Serum proteome of pair-fed control mice at room temperature after depletion of abundant proteins (rows 1–259 of 2590)

Mice kept at room temperature were pair-fed as controls for a study of daily heat stress. Pair feeding matches their food intake to that of heat-stressed animals, which eat less, so that heat effects are not confused with reduced feeding. Serum was passed through columns that remove the fourteen most abundant serum proteins, such as albumin and immunoglobulins, before the remaining proteins were measured by data-independent acquisition mass spectrometry.

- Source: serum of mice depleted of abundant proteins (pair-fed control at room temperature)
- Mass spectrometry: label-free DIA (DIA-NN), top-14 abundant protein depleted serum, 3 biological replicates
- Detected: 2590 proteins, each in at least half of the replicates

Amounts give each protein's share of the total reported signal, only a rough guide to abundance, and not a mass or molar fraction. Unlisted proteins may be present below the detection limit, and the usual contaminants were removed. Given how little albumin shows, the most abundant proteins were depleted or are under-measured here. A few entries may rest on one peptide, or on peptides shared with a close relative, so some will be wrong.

1. Apolipoprotein A-I (Apoa1)	12%
2. Apolipoprotein E (Apoe)	11%
3. Vitronectin (Vtn)	9%
4. Platelet factor 4 (Pf4)	4%
5. Metalloproteinase inhibitor 3 (Timp3)	2.8%
6. Prothrombin (F2)	1.6%
7. Antileukoproteinase (Slpi)	1.3%
8. Serine protease inhibitor A3N (Serpina3n)	1.3%
9. Apolipoprotein B-100 (Apob)	1.2%
10. Secreted phosphoprotein 24 (Spp2)	1.2%
11. Histidine-rich glycoprotein (Hrg)	1.1%
12. Serine protease inhibitor A3K (Serpina3k)	1.1%
13. Phospholipid transfer protein (Pltp)	1.1%
14. Thrombospondin-1 (Thbs1)	1%
15. Glia-derived nexin (Serpine2)	0.86%
16. Cathelicidin antimicrobial peptide (Camp)	0.86%
17. Complement C3 (C3)	0.84%
18. Elongation factor 1-alpha 1 (Eef1a1)	0.78%
19. Carboxypeptidase N catalytic chain (Cpn1)	0.75%
20. Insulin-like growth factor-binding protein 3 (Igfbp3)	0.73%
21. Complement C5 (C5)	0.71%
22. Apolipoprotein A-II (Apoa2)	0.7%
23. GTP-binding nuclear protein Ran (Ran)	0.64%
24. Apolipoprotein C-I (Apoc1)	0.59%
25. Coagulation factor V (F5)	0.59%
26. Kininogen-1 (Kng1)	0.57%
27. Albumin (Alb)	0.56%
28. Carboxypeptidase B2 (Cpb2)	0.54%
29. Talin-1 (Tln1)	0.5%
30. Alpha-1-antitrypsin 1-1 (Serpina1a/Serpina1b/Serpina1c/…)	0.48%
31. Cell division control protein 42 homolog (Cdc42)	0.47%
32. Creatine kinase M-type (Ckm)	0.46%
33. Pyruvate kinase PKM (Pkm)	0.45%
34. Coagulation factor XII (F12)	0.42%
35. Ras-related protein Rap-1A (Rap1a/Rap1b)	0.41%
36. Immunoglobulin heavy constant mu (Ighm)	0.38%
37. Tetranectin (Clec3b)	0.37%
38. Ras-related C3 botulinum toxin substrate 3 (Rac3/Rac1/Rac2)	0.36%
39. Glutathione peroxidase 3 (Gpx3)	0.36%
40. Insulin-like growth factor-binding protein 5 (Igfbp5)	0.34%
41. Glyceraldehyde-3-phosphate dehydrogenase (Gapdh)	0.32%
42. Carbamoyl-phosphate synthase [ammonia], mitochondrial (Cps1)	0.31%
43. Clusterin (Clu)	0.31%
44. Multimerin-1 (Mmrn1)	0.31%
45. Serine protease inhibitor A3C (Serpina3c/Serpina3m)	0.3%
46. Ras-related protein Rab-1A (Rab1a/Rab1b)	0.3%
47. Gelsolin (Gsn)	0.28%
48. Phosphatidylinositol-glycan-specific phospholipase D (Gpld1)	0.28%
49. Apolipoprotein C-II (Apoc2)	0.27%
50. Inhibitor of carbonic anhydrase (Inhca)	0.27%
51. Cofilin-1 (Cfl1/Cfl2)	0.25%
52. Proteoglycan 4 (Prg4)	0.25%
53. Angiogenin (Ang)	0.23%
54. Antithrombin-III (Serpinc1)	0.23%
55. Apolipoprotein C-III (Apoc3)	0.22%
56. BPI fold-containing family A member 2 (Bpifa2)	0.21%
57. Fibronectin (Fn1)	0.2%
58. Complement factor H (Cfh)	0.2%
59. Pregnancy zone protein (Pzp)	0.2%
60. Transthyretin (Ttr)	0.2%
61. Fermitin family homolog 3 (Fermt3)	0.19%
62. LIM and senescent cell antigen-like-containing domain protein 1 (Lims1)	0.19%
63. Beta-enolase (Eno3)	0.18%
64. Rho-related GTP-binding protein RhoB (Rhob/Rhoc/Rhoa)	0.18%
65. Hemoglobin subunit epsilon-Y2 (Hbb-y)	0.18%
66. Alpha-defensin 23 (Defa23)	0.17%
67. Cofilin-2 (Cfl2)	0.16%
68. Pleckstrin (Plek)	0.16%
69. Complement factor B (Cfb)	0.16%
70. Serum paraoxonase/arylesterase 1 (Pon1)	0.15%
71. Inter alpha-trypsin inhibitor, heavy chain 4 (Itih4)	0.14%
72. Plasminogen (Plg)	0.14%
73. Serum amyloid A-4 protein (Saa4)	0.14%
74. Heparanase (Hpse)	0.13%
75. Asporin (Aspn)	0.13%
76. Inter-alpha-trypsin inhibitor heavy chain H1 (Itih1)	0.13%
77. Beta-2-glycoprotein 1 (Apoh)	0.13%
78. Four and a half LIM domains protein 1 (Fhl1)	0.12%
79. Murinoglobulin-1 (Mug1)	0.11%
80. Protein 4.1 (Epb41/Epb41l3/Epb41l1)	0.11%
81. C-X-C motif chemokine 5 (Cxcl5)	0.11%
82. Hepatic triacylglycerol lipase (Lipc)	0.11%
83. Destrin (Dstn)	0.11%
84. Eukaryotic translation initiation factor 5 (Eif5)	0.099%
85. Actin, aortic smooth muscle (Acta2/Actg2/Actc1/…)	0.099%
86. Extracellular matrix protein 1 (Ecm1)	0.098%
87. Selenoprotein P (Selenop)	0.098%
88. Apolipoprotein A-IV (Apoa4)	0.092%
89. Alpha-2-antiplasmin (Serpinf2)	0.091%
90. Elongation factor 1-alpha 2 (Eef1a2)	0.089%
91. Cullin-associated NEDD8-dissociated protein 1 (Cand1)	0.087%
92. EH domain-containing protein 3 (Ehd3/Ehd1)	0.083%
93. Mimecan (Ogn)	0.083%
94. Eukaryotic translation initiation factor 3 subunit J-A (Eif3j1/Eif3j2)	0.08%
95. Fatty acid-binding protein, adipocyte (Fabp4)	0.08%
96. High mobility group protein B1 (Hmgb1)	0.08%
97. Angiopoietin-1 (Angpt1)	0.077%
98. C-1-tetrahydrofolate synthase, cytoplasmic (Mthfd1)	0.077%
99. ADP-ribosylation factor 5 (Arf5)	0.077%
100. Proliferation-associated protein 2G4 (Pa2g4)	0.076%
101. Inter-alpha-trypsin inhibitor heavy chain H2 (Itih2)	0.074%
102. Procollagen C-endopeptidase enhancer 1 (Pcolce)	0.074%
103. H-2 class I histocompatibility antigen, Q10 alpha chain (H2-Q10)	0.071%
104. Phosphoglycerate kinase 1 (Pgk1)	0.07%
105. Hypoxia-inducible factor 1-alpha (Hif1a)	0.07%
106. Lipopolysaccharide-binding protein (Lbp)	0.07%
107. Ribonuclease 2B (Rnase2b)	0.069%
108. Complement C4-B (C4b)	0.068%
109. Peptidyl-prolyl cis-trans isomerase B (Ppib)	0.068%
110. Myosin-9 (Myh9)	0.065%
111. T-complex protein 1 subunit eta (Cct7)	0.063%
112. Moesin (Msn)	0.063%
113. Alpha-enolase (Eno1)	0.062%
114. EH domain-containing protein 4 (Ehd4/Ehd3)	0.062%
115. Plasma kallikrein (Klkb1)	0.062%
116. Dickkopf-related protein 1 (Dkk1)	0.062%
117. Heparin cofactor 2 (Serpind1)	0.061%
118. Troponin T, fast skeletal muscle (Tnnt3)	0.061%
119. CD5 antigen-like (Cd5l)	0.059%
120. Ubiquitin carboxyl-terminal hydrolase 34 (Usp34)	0.059%
121. Alcohol dehydrogenase 1 (Adh1)	0.058%
122. Protein CTLA-2-alpha (Ctla2a)	0.058%
123. C-C motif chemokine 6 (Ccl6)	0.057%
124. Serotransferrin (Tf)	0.055%
125. Estradiol 17 beta-dehydrogenase 5 (Akr1c6)	0.055%
126. 55 kDa erythrocyte membrane protein (Mpp1)	0.054%
127. Protein S100-A9 (S100a9)	0.052%
128. ADP-ribosylation factor 1 (Arf1/Arf3)	0.051%
129. Insulin-like growth factor-binding protein 1 (Igfbp1)	0.05%
130. Ribosome-binding protein 1 (Rrbp1)	0.05%
131. Ig kappa chain V-II region 26-10 (Ig)	0.049%
132. Triosephosphate isomerase (Tpi1)	0.048%
133. Protein disulfide-isomerase A3 (Pdia3)	0.048%
134. Carboxypeptidase N subunit 2 (Cpn2)	0.048%
135. Protein diaphanous homolog 1 (Diaph1)	0.047%
136. Coagulation factor X (F10)	0.046%
137. RAS protein activator like-3 (Rasal3)	0.046%
138. Tubulin polymerization-promoting protein family member 3 (Tppp3)	0.046%
139. Carbonyl reductase [NADPH] 2 (Cbr2)	0.046%
140. Elongation factor 1-gamma (Eef1g)	0.045%
141. Insulin-like growth factor-binding protein complex acid labile subunit (Igfals)	0.045%
142. Polyubiquitin-B (Ubb/Rps27a/Uba52/…)	0.044%
143. Coagulation factor XIII A chain (F13a1)	0.044%
144. Carbonic anhydrase 6 (Ca6)	0.044%
145. Histone H2B type 1-F/J/L (H2bc7/H2bc14/H2bc1/…)	0.043%
146. N-acetylneuraminate-9-phosphate synthase (Nans)	0.043%
147. Heat shock 70 kDa protein 1-like (Hspa1l/Hspa2/Hspa1b/…)	0.043%
148. Stress-induced-phosphoprotein 1 (Stip1)	0.043%
149. Cysteine and glycine-rich protein 1 (Csrp1)	0.043%
150. Retinoic acid receptor responder protein 2 (Rarres2)	0.042%
151. Pyridoxine-5'-phosphate oxidase (Pnpo)	0.042%
152. Fibrinogen beta chain (Fgb)	0.042%
153. Aldo-keto reductase family 1 member D1 (Akr1d1)	0.041%
154. Ras-related C3 botulinum toxin substrate 2 (Rac2)	0.041%
155. Plasma protease C1 inhibitor (Serping1)	0.04%
156. Apolipoprotein C-IV (Apoc4)	0.04%
157. Serine/threonine-protein phosphatase with EF-hands 2 (Ppef2)	0.04%
158. Histone H4 (H4c1)	0.039%
159. Arginine--tRNA ligase, cytoplasmic (Rars1)	0.039%
160. Complement C1s-1 subcomponent (C1s1)	0.038%
161. STE20-like serine/threonine-protein kinase (Slk)	0.038%
162. Tripeptidyl-peptidase 2 (Tpp2)	0.038%
163. Eukaryotic translation initiation factor 5A-1 (Eif5a/Eif5a2)	0.037%
164. Argininosuccinate lyase (Asl)	0.037%
165. Phosphatidylinositol 5-phosphate 4-kinase type-2 alpha (Pip4k2a/Pip4k2b)	0.037%
166. Complement C1q subcomponent subunit B (C1qb)	0.037%
167. Insulin-like growth factor-binding protein 2 (Igfbp2)	0.037%
168. N-fatty-acyl-amino acid synthase/hydrolase PM20D1 (Pm20d1)	0.036%
169. Glutathione peroxidase 1 (Gpx1)	0.036%
170. Sulfhydryl oxidase 1 (Qsox1)	0.036%
171. Serum amyloid A-3 protein (Saa3/Saa1)	0.036%
172. Alpha-1-antitrypsin 1-2 (Serpina1b)	0.036%
173. Isocitrate dehydrogenase [NADP], mitochondrial (Idh2)	0.035%
174. Aldo-keto reductase family 1 member C13 (Akr1c13)	0.035%
175. Matrix metalloproteinase-19 (Mmp19)	0.035%
176. Pigment epithelium-derived factor (Serpinf1)	0.035%
177. DNA-dependent metalloprotease SPRTN (Sprtn)	0.035%, found in 2 of 3
178. Zinc-alpha-2-glycoprotein (Azgp1)	0.034%
179. Cadherin-1 (Cdh1)	0.034%
180. Vinculin (Vcl)	0.034%
181. Eukaryotic translation initiation factor 2 subunit 3, X-linked (Eif2s3x/Eif2s3y)	0.034%
182. ADP-ribose glycohydrolase MACROD1 (Macrod1)	0.033%
183. ADP-ribosylation factor 4 (Arf4)	0.033%
184. Tubulin alpha-1B chain (Tuba1b/Tuba4a/Tuba1a/…)	0.033%
185. Hypoxia up-regulated protein 1 (Hyou1)	0.032%
186. High mobility group protein B2 (Hmgb2)	0.032%
187. Obg-like ATPase 1 (Ola1)	0.032%
188. Serine/threonine-protein kinase OSR1 (Oxsr1)	0.032%
189. Eukaryotic translation initiation factor 1A, X-chromosomal (Eif1ax)	0.031%
190. Small ribosomal subunit protein uS7 (Rps5)	0.031%
191. Small ribosomal subunit protein eS25 (Rps25)	0.031%
192. NADH-cytochrome b5 reductase 3 (Cyb5r3)	0.031%
193. Filamin-A (Flna)	0.03%
194. Hepatocyte growth factor activator serine protease (Hgfac)	0.03%
195. Hemopexin (Hpx)	0.03%
196. Periostin (Postn)	0.03%
197. Mannose-binding protein A (Mbl1)	0.03%
198. Aldehyde dehydrogenase, dimeric NADP-preferring (Aldh3a1)	0.029%
199. Apolipoprotein A-V (Apoa5)	0.029%
200. Caveolae-associated protein 2 (Cavin2)	0.029%
201. Methionine aminopeptidase 2 (Metap2)	0.029%
202. Platelet-derived growth factor subunit B (Pdgfb)	0.029%
203. C4b-binding protein (C4bpa)	0.029%
204. Myosin light polypeptide 6 (Myl6)	0.028%
205. Ras-related protein Ral-A (Rala/Ralb)	0.028%
206. Dedicator of cytokinesis protein 11 (Dock11)	0.027%
207. Aspartyl aminopeptidase (Dnpep)	0.027%
208. Troponin I, fast skeletal muscle (Tnni2)	0.027%
209. Ubiquitin-like modifier-activating enzyme 1 (Uba1)	0.027%
210. Ribonuclease 4 (Rnase4)	0.027%
211. Electron transfer flavoprotein subunit beta (Etfb)	0.027%
212. Alpha-1-antitrypsin 1-5 (Serpina1e)	0.027%
213. Glycogen phosphorylase, brain form (Pygb)	0.027%
214. Prosaposin (Psap)	0.026%
215. Nucleosome assembly protein 1-like 4 (Nap1l4)	0.026%
216. Glutathione S-transferase P 1 (Gstp1/Gstp2)	0.026%
217. LIM and cysteine-rich domains protein 1 (Lmcd1)	0.026%
218. Cysteine-rich protein 1 (Crip1)	0.025%
219. Complement component C9 (C9)	0.025%
220. ADP/ATP translocase 2 (Slc25a5)	0.025%
221. MARCKS-related protein (Marcksl1)	0.025%
222. T-complex protein 1 subunit theta (Cct8)	0.025%
223. Myosin regulatory light polypeptide 9 (Myl9)	0.025%
224. Ras-related protein Rab-6A (Rab6a)	0.025%
225. Insulin-like growth factor 1 (Igf1)	0.025%
226. NAD(P)H dehydrogenase [quinone] 1 (Nqo1)	0.025%
227. Adenylosuccinate synthetase isozyme 1 (Adss1)	0.024%
228. Importin subunit beta-1 (Kpnb1)	0.024%
229. Vitamin K-dependent protein C (Proc)	0.024%
230. Protein kinase C and casein kinase substrate in neurons protein 2 (Pacsin2)	0.023%
231. Scaffold protein ILK (Ilk)	0.023%
232. C-reactive protein (Crp)	0.023%
233. Endoplasmic reticulum chaperone BiP (Hspa5)	0.023%
234. Poly(rC)-binding protein 1 (Pcbp1)	0.023%
235. Phospholipase A1 member A (Pla1a)	0.023%
236. Cysteine--tRNA ligase, cytoplasmic (Cars1)	0.023%
237. Polypyrimidine tract-binding protein 1 (Ptbp1)	0.023%
238. ATP-binding cassette sub-family F member 1 (Abcf1)	0.023%
239. Small ribosomal subunit protein eS8 (Rps8)	0.023%
240. Ezrin (Ezr)	0.022%
241. Small ribosomal subunit protein eS4 (Rps4x)	0.022%
242. Latent-transforming growth factor beta-binding protein 1 (Ltbp1)	0.022%
243. Fumarate hydratase, mitochondrial (Fh)	0.022%
244. EH domain-containing protein 2 (Ehd2)	0.022%
245. Eukaryotic translation initiation factor 2 subunit 2 (Eif2s2)	0.022%
246. Stromal cell-derived factor 1 (Cxcl12)	0.022%
247. Small ribosomal subunit protein uS13 (Rps18)	0.022%
248. Anthrax toxin receptor 1 (Antxr1/Antxr2)	0.022%
249. 1,5-anhydro-D-fructose reductase (Akr1e2)	0.022%
250. T-complex protein 1 subunit delta (Cct4)	0.022%
251. Myristoylated alanine-rich C-kinase substrate (Marcks)	0.021%
252. Large ribosomal subunit protein eL28 (Rpl28)	0.021%
253. Peptidyl-prolyl cis-trans isomerase FKBP3 (Fkbp3)	0.021%
254. Fetuin-B (Fetub)	0.021%
255. T-complex protein 1 subunit beta (Cct2)	0.021%
256. Large ribosomal subunit protein uL23 (Rpl23a)	0.021%
257. Bifunctional glutamate/proline--tRNA ligase (Eprs1)	0.02%
258. Coagulation factor XI (F11)	0.02%
259. 2',3'-cyclic-nucleotide 3'-phosphodiesterase (Cnp)	0.02%

Apolipoproteins A-I and E and vitronectin lead the list, while albumin ranks lower than it would in untreated serum because of the depletion step. Platelet proteins such as platelet factor 4, thrombospondin-1, talin-1 and multimerin-1 are prominent, as expected for serum, where platelets release their contents during clotting. Muscle creatine kinase likely reflects leakage from muscle.